== Krt15 Keratin, type I cytoskeletal 15, Mus musculus ==

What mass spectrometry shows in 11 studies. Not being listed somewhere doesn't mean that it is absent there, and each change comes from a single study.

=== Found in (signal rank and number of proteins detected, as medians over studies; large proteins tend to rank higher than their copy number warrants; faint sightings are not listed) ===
- cornea | no. 16 of 1000 (2 studies, 11 to 22)
- tear fluid | no. 21 of 1100 (1 study)
- cornea (Mus musculus with Homo sapiens) | no. 21 of 830 (1 study)
- back skin | no. 45 of 3600 (1 study)
- forepaw | no. 60 of 3500 (1 study)
- saliva | no. 130 of 2700 (1 study)
- oral lavage | no. 39 of 200 (1 study)
- skin | no. 150 of 2700 (3 studies, 17 to 330)
- ear dermis | no. 150 of 2000 (1 study)
- back skin dermis | no. 260 of 1900 (1 study)

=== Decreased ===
- RDEB vs wild type, 3-4 weeks old, in forepaws of mice: 2.8x (n=3)
- RDEB vs wild type, 10 weeks old, in forepaws of mice: 4x (n=3)
- imiquimod with vehicle gel vs vehicle gel only, in back skin of adult mice: 3.9x (n=6)